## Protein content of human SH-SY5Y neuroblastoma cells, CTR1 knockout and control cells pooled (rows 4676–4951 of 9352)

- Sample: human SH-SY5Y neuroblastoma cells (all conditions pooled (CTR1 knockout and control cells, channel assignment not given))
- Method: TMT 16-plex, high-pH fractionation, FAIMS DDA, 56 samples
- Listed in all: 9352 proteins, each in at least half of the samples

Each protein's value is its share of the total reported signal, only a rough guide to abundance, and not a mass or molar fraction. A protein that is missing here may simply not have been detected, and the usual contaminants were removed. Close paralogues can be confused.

- NF2, Merlin [36 ppm]
- MOB2, MOB kinase activator 2 [36 ppm]
- CHEK2, Serine/threonine-protein kinase Chk2 [36 ppm]
- SPINDOC, Spindlin interactor and repressor of chromatin-binding protein [36 ppm]
- GPS2, G protein pathway suppressor 2 [36 ppm]
- LRCH4, Leucine-rich repeat and calponin homology domain-containing protein 4 [36 ppm]
- SGF29, SAGA-associated factor 29 [36 ppm]
- SEMA4C, Semaphorin-4C [36 ppm]
- SUMO2, Small ubiquitin-related modifier 2 [36 ppm]
- YEATS2, YEATS domain-containing protein 2 [36 ppm]
- CUEDC2, CUE domain-containing protein 2 [36 ppm]
- TMED3, Transmembrane emp24 domain-containing protein 3 [36 ppm]
- NHERF2, Na(+)/H(+) exchange regulatory cofactor NHE-RF2 [36 ppm]
- CEP55, Centrosomal protein of 55 kDa [36 ppm]
- KIAA1671, Uncharacterized protein KIAA1671 [36 ppm]
- NRAS, GTPase NRas [36 ppm]
- DNAJC21, DnaJ homolog subfamily C member 21 [36 ppm]
- NME3, Nucleoside diphosphate kinase 3 [36 ppm]
- USP38, Ubiquitin carboxyl-terminal hydrolase 38 [36 ppm]
- OXNAD1, Oxidoreductase NAD-binding domain-containing protein 1 [36 ppm]
- DGKH, Diacylglycerol kinase eta [36 ppm]
- SPDL1, Protein Spindly [36 ppm]
- PSMC3IP, Homologous-pairing protein 2 homolog [36 ppm]
- MTNAP1, Mitochondrial nucleoid-associated protein 1 [36 ppm]
- CHTF18, Chromosome transmission fidelity protein 18 homolog [36 ppm]
- MTERF3, Transcription termination factor 3, mitochondrial [36 ppm]
- RAB29, Ras-related protein Rab-7L1 [36 ppm]
- SPR, Sepiapterin reductase [36 ppm]
- CNNM4, Metal transporter CNNM4 [36 ppm]
- ZNF219, Zinc finger protein 219 [36 ppm]
- SLC39A14, Metal cation symporter ZIP14 [36 ppm]
- PCBD1, Pterin-4-alpha-carbinolamine dehydratase [36 ppm]
- BAG3, BAG family molecular chaperone regulator 3 [36 ppm]
- ZBED1, E3 SUMO-protein ligase ZBED1 [36 ppm]
- KDM2B, Lysine-specific demethylase 2B [36 ppm]
- ADAT1, tRNA-specific adenosine deaminase 1 [36 ppm]
- ERGIC2, Endoplasmic reticulum-Golgi intermediate compartment protein 2 [36 ppm]
- CETN3, Centrin-3 [36 ppm]
- PPP3CB, Serine/threonine-protein phosphatase 2B catalytic subunit beta isoform [36 ppm]
- MBD1, Methyl-CpG-binding domain protein 1 [36 ppm]
- NECTIN1, Nectin-1 [36 ppm]
- DGKA, Diacylglycerol kinase alpha [36 ppm]
- ACAD8, Isobutyryl-CoA dehydrogenase, mitochondrial [36 ppm]
- KHDC4, KH homology domain-containing protein 4 [36 ppm]
- GBA2, Non-lysosomal glucosylceramidase [36 ppm]
- TUBGCP4, Gamma-tubulin complex component 4 [36 ppm]
- MRPS17, Small ribosomal subunit protein uS17m [36 ppm]
- DNAJC12, DnaJ homolog subfamily C member 12 [36 ppm]
- FNTB, Protein farnesyltransferase subunit beta [36 ppm]
- BORCS5, BLOC-1-related complex subunit 5 [36 ppm]
- CALCOCO1, Calcium-binding and coiled-coil domain-containing protein 1 [36 ppm]
- MARS2, Methionine--tRNA ligase, mitochondrial [36 ppm]
- HACL1, 2-hydroxyacyl-CoA lyase 1 [36 ppm]
- KBTBD7, Kelch repeat and BTB domain-containing protein 7 [36 ppm]
- ZKSCAN1, Zinc finger protein with KRAB and SCAN domains 1 [36 ppm]
- MRPL35, Large ribosomal subunit protein bL35m [36 ppm]
- FKBP14, Peptidyl-prolyl cis-trans isomerase FKBP14 [35 ppm]
- FAM114A1, Protein NOXP20 [35 ppm]
- NAA20, N-alpha-acetyltransferase 20 [35 ppm]
- FIS1, Mitochondrial fission 1 protein [35 ppm]
- NEMP1, Nuclear envelope integral membrane protein 1 [35 ppm]
- PCIF1, mRNA (2'-O-methyladenosine-N(6)-)-methyltransferase [35 ppm]
- ARL10, ADP-ribosylation factor-like protein 10 [35 ppm]
- PI4KB, Phosphatidylinositol 4-kinase beta [35 ppm]
- UNG, Uracil-DNA glycosylase [35 ppm]
- GTPBP3, 5-taurinomethyluridine-[tRNA] synthase subunit GTPB3, mitochondrial [35 ppm]
- C1D, Nuclear nucleic acid-binding protein C1D [35 ppm]
- GCA, Grancalcin [35 ppm]
- TAF6L, TAF6-like RNA polymerase II p300/CBP-associated factor-associated factor 65 kDa subunit 6L [35 ppm]
- VKORC1, Vitamin K epoxide reductase complex subunit 1 [35 ppm]
- RPL36AL, Ribosomal protein eL42-like [35 ppm]
- TRIM56, E3 ubiquitin-protein ligase TRIM56 [35 ppm]
- CEP135, Centrosomal protein of 135 kDa [35 ppm]
- ZEB2, Zinc finger E-box-binding homeobox 2 [35 ppm]
- MEIS1, Homeobox protein Meis1 [35 ppm]
- SYK, Tyrosine-protein kinase SYK [35 ppm]
- IFT70A, Intraflagellar transport protein 70A [35 ppm]
- IFT88, Intraflagellar transport protein 88 homolog [35 ppm]
- FSTL1, Follistatin-related protein 1 [35 ppm]
- PBX2, Pre-B-cell leukemia transcription factor 2 [35 ppm]
- KLHL11, Kelch-like protein 11 [35 ppm]
- LSM12, Protein LSM12 [35 ppm]
- BAZ2B, Bromodomain adjacent to zinc finger domain protein 2B [35 ppm]
- CDIPT, CDP-diacylglycerol--inositol 3-phosphatidyltransferase [35 ppm]
- CCNYL1, Cyclin-Y-like protein 1 [35 ppm]
- C19orf53, Leydig cell tumor 10 kDa protein homolog [35 ppm]
- PSMG4, Proteasome assembly chaperone 4 [35 ppm]
- SUMO3, Small ubiquitin-related modifier 3 [35 ppm]
- HINT3, Adenosine 5'-monophosphoramidase HINT3 [35 ppm]
- COX15, Heme A synthase COX15 [35 ppm]
- TPRKB, EKC/KEOPS complex subunit TPRKB [35 ppm]
- PLCD4, 1-phosphatidylinositol 4,5-bisphosphate phosphodiesterase delta-4 [35 ppm]
- WDR55, WD repeat-containing protein 55 [35 ppm]
- TMX4, Thioredoxin-related transmembrane protein 4 [35 ppm]
- TAF5L, TAF5-like RNA polymerase II p300/CBP-associated factor-associated factor 65 kDa subunit 5L [35 ppm]
- MAN1A2, Mannosyl-oligosaccharide 1,2-alpha-mannosidase IB [35 ppm]
- NHSL2, NHS-like protein 2 [35 ppm]
- SERPINB1, Leukocyte elastase inhibitor [35 ppm]
- GMNN, Geminin [35 ppm]
- ABCC5, ATP-binding cassette sub-family C member 5 [35 ppm]
- RASSF8, Ras association domain-containing protein 8 [35 ppm]
- GSTCD, Glutathione S-transferase C-terminal domain-containing protein [35 ppm]
- ANAPC10, Anaphase-promoting complex subunit 10 [35 ppm]
- TRAFD1, TRAF-type zinc finger domain-containing protein 1 [35 ppm]
- DNAJB14, DnaJ homolog subfamily B member 14 [35 ppm]
- LYRM7, Complex III assembly factor LYRM7 [35 ppm]
- KRIT1, Krev interaction trapped protein 1 [35 ppm]
- MSANTD2, Myb/SANT-like DNA-binding domain-containing protein 2 [35 ppm]
- ZBTB10, Zinc finger and BTB domain-containing protein 10 [35 ppm]
- PHF2, Lysine-specific demethylase PHF2 [35 ppm]
- PNPLA8, Calcium-independent phospholipase A2-gamma [35 ppm]
- MICU2, Calcium uptake protein 2, mitochondrial [35 ppm]
- DENND1A, DENN domain-containing protein 1A [35 ppm]
- SYF2, Pre-mRNA-splicing factor SYF2 [34 ppm]
- PIGU, GPI-anchor transamidase component PIGU [34 ppm]
- KDM4A, Lysine-specific demethylase 4A [34 ppm]
- ETHE1, Persulfide dioxygenase ETHE1, mitochondrial [34 ppm]
- SF3B5, Splicing factor 3B subunit 5 [34 ppm]
- MVD, Diphosphomevalonate decarboxylase [34 ppm]
- MTCL1, Microtubule cross-linking factor 1 [34 ppm]
- CBLL1, E3 ubiquitin-protein ligase Hakai [34 ppm]
- ZBTB11, Zinc finger and BTB domain-containing protein 11 [34 ppm]
- NPHP3, Nephrocystin-3 [34 ppm]
- PHYH, Phytanoyl-CoA dioxygenase, peroxisomal [34 ppm]
- GNA11, Guanine nucleotide-binding protein subunit alpha-11 [34 ppm]
- CERS6, Ceramide synthase 6 [34 ppm]
- NUP42, Nucleoporin NUP42 [34 ppm]
- ZNHIT2, Zinc finger HIT domain-containing protein 2 [34 ppm]
- ZNF281, Zinc finger protein 281 [34 ppm]
- NUDT19, Acyl-coenzyme A diphosphatase NUDT19 [34 ppm]
- PPM1L, Protein phosphatase 1L [34 ppm]
- TTI2, TELO2-interacting protein 2 [34 ppm]
- PLEKHM2, Pleckstrin homology domain-containing family M member 2 [34 ppm]
- CTH, Cystathionine gamma-lyase [34 ppm]
- SHQ1, Protein SHQ1 homolog [34 ppm]
- USP32, Ubiquitin carboxyl-terminal hydrolase 32 [34 ppm]
- TRAPPC5, Trafficking protein particle complex subunit 5 [34 ppm]
- LGALS8, Galectin-8 [34 ppm]
- STIM2, Stromal interaction molecule 2 [34 ppm]
- DENND5B, DENN domain-containing protein 5B [34 ppm]
- ARFRP1, ADP-ribosylation factor-related protein 1 [34 ppm]
- PTAR1, Protein prenyltransferase alpha subunit repeat-containing protein 1 [34 ppm]
- GINS1, DNA replication complex GINS protein PSF1 [34 ppm]
- DYNLT1, Dynein light chain Tctex-type 1 [34 ppm]
- GPAA1, GPI-anchor transamidase component GPAA1 [34 ppm]
- AP4B1, AP-4 complex subunit beta-1 [34 ppm]
- KIF1C, Kinesin-like protein KIF1C [34 ppm]
- OSBPL2, Oxysterol-binding protein-related protein 2 [34 ppm]
- TANGO6, Transport and Golgi organization protein 6 homolog [34 ppm]
- PEAK1, Inactive tyrosine-protein kinase PEAK1 [34 ppm]
- GEMIN6, Gem-associated protein 6 [34 ppm]
- GATA3, Trans-acting T-cell-specific transcription factor GATA-3 [34 ppm]
- TSPO, Translocator protein [34 ppm]
- PIH1D1, PIH1 domain-containing protein 1 [34 ppm]
- NAA40, N-alpha-acetyltransferase 40 [34 ppm]
- JADE1, Protein Jade-1 [34 ppm]
- ALKBH5, RNA demethylase ALKBH5 [34 ppm]
- VAMP3, Vesicle-associated membrane protein 3 [34 ppm]
- C5orf24, UPF0461 protein C5orf24 [34 ppm]
- RBX1, E3 ubiquitin-protein ligase RBX1 [34 ppm]
- CNTNAP1, Contactin-associated protein 1 [34 ppm]
- RAB33B, Ras-related protein Rab-33B [34 ppm]
- DNAJB5, DnaJ homolog subfamily B member 5 [34 ppm]
- NPM3, Nucleoplasmin-3 [34 ppm]
- FAM83D, Protein FAM83D [34 ppm]
- SPECC1, Cytospin-B [34 ppm]
- TMEM245, Transmembrane protein 245 [34 ppm]
- USP6NL, USP6 N-terminal-like protein [34 ppm]
- GRAMD1A, Protein Aster-A [34 ppm]
- ITPRID2, Protein ITPRID2 [34 ppm]
- RPF1, Ribosome production factor 1 [34 ppm]
- CEP192, Centrosomal protein of 192 kDa [34 ppm]
- SURF2, Surfeit locus protein 2 [34 ppm]
- TAOK3, Serine/threonine-protein kinase TAO3 [34 ppm]
- MBOAT7, Membrane-bound acylglycerophosphatidylinositol O-acyltransferase MBOAT7 [34 ppm]
- RETSAT, All-trans-retinol 13,14-reductase [34 ppm]
- UBE3B, Ubiquitin-protein ligase E3B [34 ppm]
- PRDM10, PR domain zinc finger protein 10 [34 ppm]
- THG1L, Probable tRNA(His) guanylyltransferase [34 ppm]
- ZNF316, Zinc finger protein 316 [34 ppm]
- MTFP1, Mitochondrial fission process protein 1 [34 ppm]
- CYLD, Ubiquitin carboxyl-terminal hydrolase CYLD [34 ppm]
- BUB1, Mitotic checkpoint serine/threonine-protein kinase BUB1 [34 ppm]
- FLYWCH2, FLYWCH family member 2 [34 ppm]
- EFNB2, Ephrin-B2 [33 ppm]
- APC, Adenomatous polyposis coli protein [33 ppm]
- CEP128, Centrosomal protein of 128 kDa [33 ppm]
- NRBF2, Nuclear receptor-binding factor 2 [33 ppm]
- HMCES, Abasic site processing protein HMCES [33 ppm]
- ZDHHC13, Palmitoyltransferase ZDHHC13 [33 ppm]
- BRMS1, Breast cancer metastasis-suppressor 1 [33 ppm]
- DNAJB4, DnaJ homolog subfamily B member 4 [33 ppm]
- BLTP2, Bridge-like lipid transfer protein family member 2 [33 ppm]
- B4GALT4, Beta-1,4-galactosyltransferase 4 [33 ppm]
- DAP, Death-associated protein 1 [33 ppm]
- ATP9A, Probable phospholipid-transporting ATPase IIA [33 ppm]
- MED27, Mediator of RNA polymerase II transcription subunit 27 [33 ppm]
- MEF2D, Myocyte-specific enhancer factor 2D [33 ppm]
- GRK6, G protein-coupled receptor kinase 6 [33 ppm]
- CDKN2AIPNL, CDKN2AIP N-terminal-like protein [33 ppm]
- CKS2, Cyclin-dependent kinases regulatory subunit 2 [33 ppm]
- DHX32, Putative pre-mRNA-splicing factor ATP-dependent RNA helicase DHX32 [33 ppm]
- SETD7, Histone-lysine N-methyltransferase SETD7 [33 ppm]
- MAP2K4, Dual specificity mitogen-activated protein kinase kinase 4 [33 ppm]
- PRR36, Proline-rich protein 36 [33 ppm]
- CPVL, Probable serine carboxypeptidase CPVL [33 ppm]
- COA4, Cytochrome c oxidase assembly factor 4 homolog, mitochondrial [33 ppm]
- GPRASP2, G-protein coupled receptor-associated sorting protein 2 [33 ppm]
- C11orf68, UPF0696 protein C11orf68 [33 ppm]
- TSPAN6, Tetraspanin-6 [33 ppm]
- THNSL1, Threonine synthase-like 1 [33 ppm]
- GHDC, GH3 domain-containing protein [33 ppm]
- CYB561, Transmembrane ascorbate-dependent reductase CYB561 [33 ppm]
- PAXX, Protein PAXX [33 ppm]
- RAB2B, Ras-related protein Rab-2B [33 ppm]
- SMAD1, Mothers against decapentaplegic homolog 1 [33 ppm]
- SLC39A6, Zinc transporter ZIP6 [33 ppm]
- RPS6KB1, Ribosomal protein S6 kinase beta-1 [33 ppm]
- C11orf98, Uncharacterized protein C11orf98 [33 ppm]
- SELENBP1, Methanethiol oxidase [33 ppm]
- ATF7IP, Activating transcription factor 7-interacting protein 1 [33 ppm]
- DDA1, DET1- and DDB1-associated protein 1 [33 ppm]
- TSC1, Hamartin [33 ppm]
- PTPRS, Receptor-type tyrosine-protein phosphatase S [33 ppm]
- ZNF512B, Zinc finger protein 512B [33 ppm]
- MRPL30, Large ribosomal subunit protein uL30m [33 ppm]
- BECN1, Beclin-1 [33 ppm]
- CEP85, Centrosomal protein of 85 kDa [33 ppm]
- KTI12, Protein KTI12 homolog [33 ppm]
- SCRN2, Secernin-2 [33 ppm]
- ABHD11, sn-1-specific diacylglycerol lipase ABHD11 [33 ppm]
- MBTD1, MBT domain-containing protein 1 [33 ppm]
- GON4L, GON-4-like protein [33 ppm]
- SP3, Transcription factor Sp3 [33 ppm]
- HOMER1, Homer protein homolog 1 [33 ppm]
- AP4E1, AP-4 complex subunit epsilon-1 [33 ppm]
- ZBTB33, Transcriptional regulator Kaiso [33 ppm]
- PTBP2, Polypyrimidine tract-binding protein 2 [33 ppm]
- TRIM36, E3 ubiquitin-protein ligase TRIM36 [33 ppm]
- GON7, EKC/KEOPS complex subunit GON7 [33 ppm]
- CHD9, Chromodomain-helicase-DNA-binding protein 9 [33 ppm]
- SMARCA2, SWI/SNF-related matrix-associated actin-dependent regulator of chromatin subfamily A member 2 [33 ppm]
- DNAJC1, DnaJ homolog subfamily C member 1 [32 ppm]
- SLC39A7, Zinc transporter SLC39A7 [32 ppm]
- RPAP2, Putative RNA polymerase II subunit B1 CTD phosphatase RPAP2 [32 ppm]
- OVCA2, Esterase OVCA2 [32 ppm]
- ARHGAP31, Rho GTPase-activating protein 31 [32 ppm]
- TTC12, Tetratricopeptide repeat protein 12 [32 ppm]
- STXBP5, Syntaxin-binding protein 5 [32 ppm]
- CYB5B, Cytochrome b5 type B [32 ppm]
- CHCHD5, Coiled-coil-helix-coiled-coil-helix domain-containing protein 5 [32 ppm]
- TACC1, Transforming acidic coiled-coil-containing protein 1 [32 ppm]
- CHGA, Chromogranin-A [32 ppm]
- TCEAL1, Transcription elongation factor A protein-like 1 [32 ppm]
- GALNS, N-acetylgalactosamine-6-sulfatase [32 ppm]
- EPG5, Ectopic P granules protein 5 homolog [32 ppm]
- LAMP2, Lysosome-associated membrane glycoprotein 2 [32 ppm]
- FAM168A, Protein FAM168A [32 ppm]
- MTMR14, Phosphatidylinositol-3,5-bisphosphate 3-phosphatase MTMR14 [32 ppm]
- INPP5B, Type II inositol 1,4,5-trisphosphate 5-phosphatase [32 ppm]
- ZFYVE19, Abscission/NoCut checkpoint regulator [32 ppm]
- MZT2B, Mitotic-spindle organizing protein 2B [32 ppm]
- SIK2, Serine/threonine-protein kinase SIK2 [32 ppm]
- ASDURF, ASNSD1 upstream open reading frame protein [32 ppm]
- RWDD4, RWD domain-containing protein 4 [32 ppm]
- HSPBAP1, HSPB1-associated protein 1 [32 ppm]
- ACOX3, Peroxisomal acyl-coenzyme A oxidase 3 [32 ppm]
- YES1, Tyrosine-protein kinase Yes [32 ppm]
- VPS72, Vacuolar protein sorting-associated protein 72 homolog [32 ppm]
- IREB2, Iron-responsive element-binding protein 2 [32 ppm]
- MTMR12, Myotubularin-related protein 12 [32 ppm]
- MYD88, Myeloid differentiation primary response protein MyD88 [32 ppm]
- ATAD3B, ATPase family AAA domain-containing protein 3B [32 ppm]
- PCYT1A, Choline-phosphate cytidylyltransferase A [32 ppm]
- KIAA0319L, Dyslexia-associated protein KIAA0319-like protein [32 ppm]
- BRMS1L, Breast cancer metastasis-suppressor 1-like protein [32 ppm]